**Chlorocebus sabaeus PNP, Purine nucleoside phosphorylase**

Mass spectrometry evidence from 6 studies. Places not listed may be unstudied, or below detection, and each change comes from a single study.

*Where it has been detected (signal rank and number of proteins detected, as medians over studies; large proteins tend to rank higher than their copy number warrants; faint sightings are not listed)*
- COS-7 cells  rank 660 of 7900 (1 study)
- Vero E6 cells (Chlorocebus sabaeus with Severe acute respiratory syndrome coronavirus 2)  rank 770 of 4300 (5 studies, 470 to 2700)
- Vero E6 cells  rank 2400 of 5100 (2 studies, 1800 to 3000)